Title: SND1 co-immunoprecipitation versus IgG control in uninfected human A549-ACE2 cells (rows 1–175 of 350)

SND1 is a human RNA-binding protein built from staphylococcal nuclease-like and Tudor domains, and it is a host factor for SARS-CoV-2 RNA synthesis. Endogenous SND1 was immunoprecipitated with a specific antibody from uninfected A549 lung adenocarcinoma cells engineered to express the viral receptor ACE2. Proteins co-purifying with SND1 were compared with those recovered by a non-specific rabbit IgG, with both quantified by isobaric tagging.

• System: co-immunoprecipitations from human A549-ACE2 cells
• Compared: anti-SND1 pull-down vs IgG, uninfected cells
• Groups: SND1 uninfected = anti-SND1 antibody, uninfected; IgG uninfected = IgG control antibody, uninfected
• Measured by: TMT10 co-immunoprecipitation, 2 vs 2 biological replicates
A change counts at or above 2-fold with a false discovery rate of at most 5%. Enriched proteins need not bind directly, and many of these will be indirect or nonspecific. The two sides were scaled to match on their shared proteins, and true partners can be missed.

Of 2557 proteins compared, 350 were enriched.

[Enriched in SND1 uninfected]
• DLD	18-fold, 2/2 agree
• PYGO1	16-fold, 2/2 agree
• TRA2A	14-fold, 2/2 agree
• DBT	12-fold, 2/2 agree
• SIAH2	12-fold, 2/2 agree
• MTDH	11-fold, 2/2 agree
• RACGAP1	10-fold, 2/2 agree
• SND1	8.7-fold, 2/2 agree
• RPS18	8.3-fold, 2/2 agree
• USP25	8.2-fold, 2/2 agree
• HMGA1	8.1-fold, 2/2 agree
• RPS8	8-fold, 2/2 agree
• DLST	8-fold, 2/2 agree
• RPL23A	7.3-fold, 2/2 agree
• AMER1	7.2-fold, 2/2 agree
• SIAH1	6.9-fold, 2/2 agree
• PDHB	6.6-fold, 2/2 agree
• PDHX	6.6-fold, 2/2 agree
• SRSF5	6.6-fold, 2/2 agree
• DLAT	6.6-fold, 2/2 agree
• BCL9L	6.4-fold, 2/2 agree
• PDHA1	6.3-fold, 2/2 agree
• KIF23	6.1-fold, 2/2 agree
• RPS3A	6.1-fold, 2/2 agree
• THRAP3	6-fold, 2/2 agree
• HNRNPR	5.9-fold, 2/2 agree
• RPL27A	5.8-fold, 2/2 agree
• ILF2	5.6-fold, 2/2 agree
• APC	5.6-fold, 2/2 agree
• RPS2	5.5-fold, 2/2 agree
• UBAP2L	5.4-fold, 2/2 agree
• EWSR1	5.4-fold, 2/2 agree
• PRPF40A	5.4-fold, 2/2 agree
• KRI1	5.3-fold, 2/2 agree
• P0DN76 – Splicing factor U2AF 35 kDa subunit-like protein	5.3-fold, 2/2 agree
• RPS24	5.3-fold, 2/2 agree
• ZNF106	5.2-fold, 2/2 agree
• ERH	5.1-fold, 2/2 agree
• SNRPD1	5.1-fold, 2/2 agree
• TOP1	4.9-fold, 2/2 agree
• SRSF6	4.8-fold, 2/2 agree
• CAMSAP2	4.8-fold, 2/2 agree
• LYAR	4.8-fold, 2/2 agree
• RPL17	4.7-fold, 2/2 agree
• SLTM	4.7-fold, 2/2 agree
• RPL27	4.7-fold, 2/2 agree
• FBL	4.7-fold, 2/2 agree
• SRSF1	4.6-fold, 2/2 agree
• RBM8A	4.6-fold, 2/2 agree
• TRA2B	4.6-fold, 2/2 agree
• HELZ	4.6-fold, 2/2 agree
• H4C1	4.6-fold, 2/2 agree
• SAFB	4.6-fold, 2/2 agree
• RPS4X	4.6-fold, 2/2 agree
• RPL14	4.5-fold, 2/2 agree
• SRSF2	4.5-fold, 2/2 agree
• RPS25	4.4-fold, 2/2 agree
• NOP58	4.4-fold, 2/2 agree
• B4E1Z4 – C3/C5 convertase	4.4-fold, 2/2 agree
• RPL36A	4.3-fold, 2/2 agree
• NOP16	4.3-fold, 2/2 agree
• LARP1	4.3-fold, 2/2 agree
• SAPCD2	4.3-fold, 2/2 agree
• ZC3H18	4.3-fold, 2/2 agree
• PABPN1	4.3-fold, 2/2 agree
• RPL21	4.2-fold, 2/2 agree
• RPL4	4.2-fold, 2/2 agree
• SRSF7	4.2-fold, 2/2 agree
• RPF2	4.1-fold, 2/2 agree
• NCL	4.1-fold, 2/2 agree
• RPS16	4.1-fold, 2/2 agree
• CHTOP	4.1-fold, 2/2 agree
• DDX21	4.1-fold, 2/2 agree
• RPL26	4.1-fold, 2/2 agree
• ARHGAP29	4-fold, 2/2 agree
• KNOP1	4-fold, 2/2 agree
• RPL13A	4-fold, 2/2 agree
• RPL18A	3.9-fold, 2/2 agree
• MACROH2A1	3.9-fold, 2/2 agree
• PABPC1	3.9-fold, 2/2 agree
• DYRK1A	3.9-fold, 2/2 agree
• L1RE1	3.8-fold, 2/2 agree
• RPL10	3.8-fold, 2/2 agree
• NOP2	3.8-fold, 2/2 agree
• ACIN1	3.8-fold, 2/2 agree
• H2BC12	3.8-fold, 2/2 agree
• H1-3	3.8-fold, 2/2 agree
• LUC7L3	3.8-fold, 2/2 agree
• SNRNP70	3.8-fold, 2/2 agree
• RPL7A	3.7-fold, 2/2 agree
• OGDH	3.7-fold, 2/2 agree
• MTA3	3.7-fold, 2/2 agree
• RPL34	3.7-fold, 2/2 agree
• RBMX	3.6-fold, 2/2 agree
• U2AF2	3.6-fold, 2/2 agree
• RPL23	3.6-fold, 2/2 agree
• PHF8	3.6-fold, 2/2 agree
• IGF2BP3	3.6-fold, 2/2 agree
• CAPRIN1	3.6-fold, 2/2 agree
• HNRNPC	3.6-fold, 2/2 agree
• SCAF4	3.6-fold, 2/2 agree
• RPS9	3.6-fold, 2/2 agree
• PYGO2	3.6-fold, 2/2 agree
• BCLAF1	3.5-fold, 2/2 agree
• FMR1	3.5-fold, 2/2 agree
• RPL19	3.5-fold, 2/2 agree
• RSL1D1	3.5-fold, 2/2 agree
• RBM27	3.5-fold, 2/2 agree
• SNRPD2	3.5-fold, 2/2 agree
• RPL28	3.5-fold, 2/2 agree
• RPL35A	3.4-fold, 2/2 agree
• PTAR1	3.4-fold, 2/2 agree
• EVI5	3.4-fold, 2/2 agree
• RPL8	3.4-fold, 2/2 agree
• MBD1	3.4-fold, 2/2 agree
• MRTO4	3.4-fold, 2/2 agree
• H3C1	3.4-fold, 2/2 agree
• PLEKHA6	3.3-fold, 2/2 agree
• RBM25	3.3-fold, 2/2 agree
• EBNA1BP2	3.3-fold, 2/2 agree
• CEBPD	3.3-fold, 2/2 agree
• ZC3H14	3.3-fold, 2/2 agree
• SYNCRIP	3.3-fold, 2/2 agree
• SRPK1	3.3-fold, 2/2 agree
• NOP56	3.3-fold, 2/2 agree
• LIN7C	3.3-fold, 2/2 agree
• NFAT5	3.2-fold, 2/2 agree
• CHMP2B	3.2-fold, 2/2 agree
• SAFB2	3.2-fold, 2/2 agree
• DCUN1D5	3.2-fold, 2/2 agree
• ZC3H13	3.2-fold, 2/2 agree
• XRCC6	3.2-fold, 2/2 agree
• RPL15	3.2-fold, 2/2 agree
• G3BP2	3.2-fold, 2/2 agree
• RPL3	3.1-fold, 2/2 agree
• BAZ1B	3.1-fold, 2/2 agree
• DNTTIP1	3.1-fold, 2/2 agree
• AMMECR1L	3.1-fold, 2/2 agree
• DLG1	3.1-fold, 2/2 agree
• RPL29	3.1-fold, 2/2 agree
• RPS6	3.1-fold, 2/2 agree
• NSA2	3.1-fold, 2/2 agree
• RPL5	3.1-fold, 2/2 agree
• PSIP1	3.1-fold, 2/2 agree
• SRPK2	3.1-fold, 2/2 agree
• SRSF4	3.1-fold, 2/2 agree
• SRSF9	3.1-fold, 2/2 agree
• SRSF10	3.1-fold, 2/2 agree
• UTP11	3.1-fold, 2/2 agree
• RPLP2	3-fold, 2/2 agree
• RPL32	3-fold, 2/2 agree
• TOP3B	3-fold, 2/2 agree
• EIF5B	3-fold, 2/2 agree
• PRRC2C	3-fold, 2/2 agree
• CCDC137	3-fold, 2/2 agree
• HNRNPUL2	3-fold, 2/2 agree
• ABI1	3-fold, 2/2 agree
• RPL31	3-fold, 2/2 agree
• RPL24	3-fold, 2/2 agree
• CASK	3-fold, 2/2 agree
• HNRNPU	3-fold, 2/2 agree
• MECP2	3-fold, 2/2 agree
• EIF3D	3-fold, 2/2 agree
• HIRA	3-fold, 2/2 agree
• PES1	3-fold, 2/2 agree
• SERBP1	2.9-fold, 2/2 agree
• C5orf24	2.9-fold, 2/2 agree
• RRP8	2.9-fold, 2/2 agree
• FXR1	2.9-fold, 2/2 agree
• GAR1	2.9-fold, 2/2 agree
• AMBRA1	2.9-fold, 2/2 agree
• ZBTB1	2.9-fold, 2/2 agree
• CCDC86	2.9-fold, 2/2 agree
• STT3B	2.9-fold, 2/2 agree
• RBM34	2.9-fold, 2/2 agree

SND1 itself and its established partner metadherin (MTDH) are strongly enriched. Several subunits of the lipoylated 2-oxo acid dehydrogenase complexes (DLD, DLAT, PDHA1, PDHB, PDHX, DBT, DLST) also co-purify, along with Wnt-pathway proteins (PYGO1, PYGO2, BCL9L, AMER1), SIAH ubiquitin ligases, SR splicing factors and ribosomal proteins. As with any antibody pull-down, some of these enrichments may be indirect or reflect antibody cross-reactivity rather than direct binding.